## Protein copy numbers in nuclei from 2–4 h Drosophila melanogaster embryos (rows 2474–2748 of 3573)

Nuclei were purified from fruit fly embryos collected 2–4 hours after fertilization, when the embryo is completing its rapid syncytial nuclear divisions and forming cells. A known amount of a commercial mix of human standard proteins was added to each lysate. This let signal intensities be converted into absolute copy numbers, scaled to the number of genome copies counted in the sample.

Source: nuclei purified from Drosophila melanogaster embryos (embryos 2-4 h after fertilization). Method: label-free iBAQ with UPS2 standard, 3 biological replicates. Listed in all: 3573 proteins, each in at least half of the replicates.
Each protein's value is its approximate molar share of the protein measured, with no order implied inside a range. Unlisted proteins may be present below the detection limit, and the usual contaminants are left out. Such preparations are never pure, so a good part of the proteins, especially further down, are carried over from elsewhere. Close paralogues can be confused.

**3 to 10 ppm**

| gene name | protein |
| --- | --- |
| A2bp1 | Ataxin-2 binding protein 1, isoform E |
| ABCB7 | ABCB7, isoform B |
| Ada1-2/Ada1-1 | Transcriptional adapter 1-2 |
| Adck1 | AarF domain-containing kinase 1 |
| AGO3 | Protein argonaute-3 |
| AP-1gamma | Adaptor protein complex 1, gamma subunit, isoform A |
| AP-1sigma | Adaptor protein complex 1, sigma subunit, isoform A |
| Ar1 | Aldo-keto reductase 1B |
| Aralar | Electrogenic aspartate/glutamate antiporter Aralar, mitochondrial |
| Arf1 | ADP-ribosylation factor 1 |
| Arlr | Endoribonuclease Arlr |
| Arpc1 | Actin related complex p41 subunit |
| Art1 | Arginine methyltransferase 1 |
| ATbp | AT-rich binding protein |
| Atg1 | Autophagy-specific gene 1, isoform B |
| Atg5 | Autophagy protein 5 |
| B4 | B4 protein |
| bai | Transmembrane emp24 domain-containing protein bai |
| BcDNA:GH03108 | DnaJ homolog subfamily C member 21 |
| BcDNA:LD02427 | Myb/SANT-like DNA-binding domain-containing protein |
| ben | Ubiquitin-conjugating enzyme E2 N |
| Bet3 | Trafficking protein particle complex subunit |
| bib | Neurogenic protein big brain |
| BicD | Protein bicaudal D |
| bin3 | 7SK snRNA methylphosphate capping enzyme bin3 |
| CaBP1 | Protein disulfide-isomerase A6 homolog |
| Caf1-105-RA | MIP13707p |
| Ccm3 | Cerebral cavernous malformation 3 ortholog |
| CG10616 | Protein odr-4 homolog |
| CG10949 | CG10949, isoform A |
| cg11403 | DNA 5'-3' helicase |
| CG11454 | LP01585p |
| CG11560 | LD43225p |
| CG12267 | CG12267, isoform A |
| CG14442 | CG14442, isoform B |
| CG1463 | Box C/D snoRNA protein 1 |
| CG1523 | DDB1- and CUL4-associated factor 10 homolog |
| CG17508 | RE33778p |
| CG17598 | CG17598, isoform A |
| CG1814-RB | CG1814, isoform B |
| CG1910 | CG1910, isoform A |
| CG2107 | SD01848p |
| CG2118 | CG2118, isoform A |
| CG2446 | CG2446 |
| CG31169 | BESS domain-containing protein |
| CG31278 | Peptide deformylase |
| CG32164 | CG32164, isoform A |
| CG33521 | CG33521, isoform C |
| CG34406 | Uncharacterized protein |
| CG3726 | CG3726, isoform B |
| CG4159 | tRNA pseudouridine synthase |
| CG42389-RG | RT10162p |
| CG42487-RA | CG4884, isoform A |
| CG42668 | Oxysterol-binding protein |
| CG4360 | CG4360, isoform A |
| CG4537 | IP06341p |
| CG4617 | CG4617, isoform A |
| CG4753 | CG4753, isoform A |
| CG4896 | AT02677p |
| CG5004-RA | CG5004, isoform A |
| CG5381 | CG5381, isoform A |
| CG5521 | Probable Rho GTPase-activating protein CG5521 |
| CG5969 | Vacuolar ATPase assembly integral membrane protein VMA21 homolog |
| CG5986 | CG5986, isoform A |
| CG7029 | CG7029, isoform G |
| CG7337-RB | CG7337, isoform B |
| CG7339 | CG7339, isoform A |
| CG7341 | CG7341, isoform A |
| CG7546 | LD31525p |
| CG8036 | CG8036, isoform D |
| CG8176 | CG8176, isoform A |
| CG8184 | CG8184, isoform G |
| CG8866 | CG8866, isoform B |
| CG8892-RB | UBX domain-containing protein 7 |
| CG9184 | CG9184-PB, isoform B |
| CG9630 | Probable ATP-dependent RNA helicase DDX55 homolog |
| CG9793 | IP08968p |
| cic | Capicua, isoform G |
| cindr | CIN85 and CD2AP orthologue, isoform C |
| Cisd | CDGSH iron-sulfur domain protein |
| Cortactin | Cortactin |
| Cp7Fb | Chorion protein b at 7F, isoform A |
| Cs1 | Probable citrate synthase, mitochondrial |
| Cyp12d1-p/Cyp12d1-d | Probable cytochrome P450 12d1 proximal, mitochondrial |
| Dbct | Dihydrolipoamide acetyltransferase component of pyruvate dehydrogenase complex |
| Dbp45A | Probable ATP-dependent RNA helicase Dbp45A |
| Ddrgk1 | DDRGK domain-containing protein 1 |
| DENR | Density-regulated protein homolog |
| dlg1 | Discs large 1, isoform T |
| Dmel\CG10343 | GM16226p |
| Dmel\CG10465 | RE57120p |
| Dmel\CG10877 | LP04613p |
| Dmel\CG10914 | RE23670p |
| Dmel\CG11127 | GH12965p |
| Dmel\CG12155 | SD08447p |
| Dmel\CG12299 | LD46233p |
| Dmel\CG12818 | RH64960p |
| Dmel\CG13185 | Midasin |
| Dmel\CG17068 | LP10161p |
| Dmel\CG18011 | LD39136p |
| Dmel\CG3520 | FI21439p1 |
| Dmel\CG42497 | GEO02620p1 |
| Dmel\CG4282 | LD21421p |
| Dmel\CG4854 | RE74560p |
| Dmel\CG6654 | GH09339p |
| Dmel\CG7492 | LD12639p |
| Dmel\CG7706 | FHA domain-containing protein |
| dmpd | Dampened, isoform A |
| dmt | Protein dalmatian |
| dop | CG6498, isoform A |
| dos | Protein daughter of sevenless |
| dwg | Zeste-white 5 |
| ecd | Protein ecdysoneless |
| EG:22E5.7 | EG:22E5.7 protein |
| EG:25E8.1 | CG2918, isoform B |
| egl | Egalitarian |
| Egm | Complex I assembly factor Egm, mitochondrial |
| eIF-4B | Eukaryotic initiation factor 4B, isoform E |
| Eip63E | Ecdysone-induced protein 63E, isoform H |
| elav | Protein elav |
| elm | Ethanol sensitive with low memory, isoform A |
| enc | Protein encore |
| exd | Homeobox protein extradenticle |
| FBgn 32517 | Uncharacterized protein |
| fend | Transmembrane protein fend |
| for | cGMP-dependent protein kinase, isozyme 2 forms cD5/T2 |
| fs(1)M3 | GM01572p |
| ftz | Segmentation protein fushi tarazu |
| fus | RNA-binding protein fusilli |
| GCC88 | GCC88 ortholog |
| Gcn2 | non-specific serine/threonine protein kinase |
| Gp93 | Glycoprotein 93 |
| H | Protein hairless |
| Hat1 | Histone acetyltransferase type B catalytic subunit |
| HBS1 | Protein HBS1 |
| HIP-R/HIP | Hsc70-interacting protein 2 |
| HIPP1 | CG3680, isoform D |
| homer | CG11324-PA, isoform A |
| hook | Protein hook |
| HP1c | Heterochromatin protein 1c |
| hry | Protein hairy |
| HtrA2 | Serine protease HTRA2, mitochondrial |
| hyd | E3 ubiquitin-protein ligase hyd |
| IKKepsilon | Protein kinase DIK2 |
| Kcmf1 | E3 ubiquitin-protein ligase Kcmf1 |
| Klc | Kinesin light chain |
| KP78a | Serine/threonine-protein kinase par-1 |
| Kr | Protein krueppel |
| l(2)09851 | Lethal (2) 09851, isoform A |
| l(2)37Cd | GH13253p |
| l(2)gl | Lethal(2) giant larvae protein |
| l(3)05822 | LD44138p |
| ldbr | Lariat debranching enzyme |
| link | LD15563p |
| Liprin-beta | AT31531p |
| Mabi | Protein Mabiki |
| Mccc2 | Probable methylcrotonoyl-CoA carboxylase beta chain, mitochondrial |
| Membrin | Probable Golgi SNAP receptor complex member 2 |
| Mes2 | Mesoderm-expressed 2, isoform B |
| Mhcl | Myosin heavy chain-like, isoform G |
| Miga | Mitoguardin |
| Mlh1 | MutL homolog |
| mod(mdg4)-RD | MIP06802p |
| Moe | Moesin/ezrin/radixin homolog 1 |
| Mrm2 | rRNA methyltransferase 2, mitochondrial |
| mRpL1 | Large ribosomal subunit protein uL1m |
| mRpL10 | Large ribosomal subunit protein uL10m |
| mRpL45 | Large ribosomal subunit protein mL45 |
| mRpL46 | Mitochondrial ribosomal protein L46 |
| mRpL47 | Large ribosomal subunit protein uL29m |
| mRpL9 | Large ribosomal subunit protein bL9m |
| mRpS25 | Small ribosomal subunit protein mS25 |
| mRpS26 | Small ribosomal subunit protein mS26 |
| mRpS33 | Mitochondrial ribosomal protein S33 |
| mrt | Martik, isoform A |
| Mul1 | Mitochondrial E3 ubiquitin protein ligase 1 |
| MYPT-75D | MYPT-75D, isoform B |
| Mys45A | Protein SDA1 homolog |
| nec | Serpin, putative |
| Not10 | CCR4-NOT transcription complex subunit 10 |
| Nsf2 | Vesicle-fusing ATPase 2 |
| Nufip | Nufip |
| numb | Protein numb |
| Obp99c | Odorant-binding protein 99c |
| ocn | Sex-regulated protein janus-B |
| OXA1L | BcDNA.GH02220 |
| p24-1 | P24-related-1, isoform A |
| parvin | GH23568p |
| Pcd | Pterin-4-alpha-carbinolamine dehydratase |
| pch2 | LD24646p |
| pcx | Protein pecanex |
| Pez | Pez, isoform A |
| Pgant35A | Polypeptide N-acetylgalactosaminyltransferase 35A |
| pie | Pineapple eye protein |
| pins | LD33695p |
| Pli | Protein pellino |
| Plp | Cp309, isoform M |
| plu | DNA replication inhibitor plutonium |
| Pms2 | Pms2 |
| PolD3 | DNA polymerase delta subunit 3 |
| PolG2 | DNA polymerase subunit gamma-2, mitochondrial |
| Polr3B | DNA-directed RNA polymerase III subunit RPC2 |
| Prosbeta1 | Proteasome subunit beta type |
| Prosbeta3 | Proteasome subunit beta type-3 |
| Prosbeta5 | Proteasome subunit beta type |
| ps | RNA-binding protein Pasilla |
| psd | Protein palisade |
| Psf3 | DNA replication complex GINS protein PSF3 |
| Ptpmeg2 | Lethal (1) G0232, isoform G |
| Pxt | Chorion peroxidase |
| Raf | Raf homolog serine/threonine-protein kinase Raf |
| Rap1 | Ras-related protein Rap1 |
| RasGAP1 | GTPase-activating protein |
| rec | DNA replication licensing factor REC |
| Remo | Remoulade |
| rhea | Rhea, isoform B |
| RhoGAP19D | Rho GTPase activating protein at 19D, isoform C |
| RhoGAPp190 | Rho GTPase-activating protein 190 |
| RhoGEF2 | Rho guanine nucleotide exchange factor 2, isoform G |
| Rme-8 | Receptor mediated endocytosis 8, isoform B |
| Rootletin | Rootletin, isoform D |
| Rpn11 | 26S proteasome non-ATPase regulatory subunit 14 |
| Rpn13 | Proteasomal ubiquitin receptor ADRM1 homolog |
| Rpn2 | 26S proteasome non-ATPase regulatory subunit 1 |
| Rpn5 | GH11341p |
| Rpn6 | 26S proteasome non-ATPase regulatory subunit 11 |
| Rpn7 | 26S proteasome non-ATPase regulatory subunit 6 |
| Rpp20 | Ribonuclease P protein subunit p20 |
| Rpt3 | 26S proteasome regulatory complex subunit p48A |
| Rtca | RNA 3'-terminal phosphate cyclase |
| RtGEF | Rho-type guanine nucleotide exchange factor, isoform A |
| S-Lap4 | Cytosol aminopeptidase |
| SCCRO4 | DCN1-like protein 4 |
| sced | LD23309p |
| sdk | Protein sidekick |
| Sec3 | Exocyst complex component 1 |
| seq | Zinc finger C2H2 protein sequoia |
| shot | Short stop, isoform H |
| Shrm | Protein Shroom |
| Sin | Sex-lethal interactor, isoform C |
| sina | E3 ubiquitin-protein ligase sina |
| siz | CG32434-PB, isoform B |
| SKIP | Sterile alpha motif domain-containing protein 5 |
| Smurf | E3 ubiquitin-protein ligase Smurf1 |
| Sod2 | Superoxide dismutase [Mn], mitochondrial |
| SoxN | SoxNeuro |
| spidey | RH59310p |
| srp | Box A-binding factor |
| stau | Maternal effect protein staufen |
| Synd | LD46328p |
| Syx5 | Syntaxin-5 |
| T | Transposable element Hobo transposase |
| Tango1 | Transport and Golgi organization protein 1 |
| term | Protein terminus |
| Tig | Tiggrin |
| Timm29 | RE03721p |
| Tm1 | Tropomyosin-1, isoforms 9A/A/B |
| tmod | Tropomodulin, isoform Q |
| Tpi | Triosephosphate isomerase |
| tra2 | Transformer-2 sex-determining protein |
| Traf4 | TNF-receptor-associated factor 4, isoform E |
| Tspo | GH02075p |
| Txl | AT08565p |
| Uba1 | Ubiquitin activating enzyme 1, isoform C |
| Ufd1 | Ubiquitin fusion degradation protein 1 homolog |
| up | Upheld, isoform Q |
| uri | Unconventional prefoldin RPB5 interactor-like protein |
| Usp16-45 | Ubiquitin carboxyl-terminal hydrolase 16/45 |
| Vha26 | V-type proton ATPase subunit E |
| Vha55 | V-type proton ATPase subunit B |
| WASp | RE12101p |
| Xpac | DNA repair protein complementing XP-A cells homolog |
| yellow-g2 | IP19120p |
| Zip102B | CG2177-PB, isoform B |
| ZnT35C | Zinc transporter 35C, isoform B |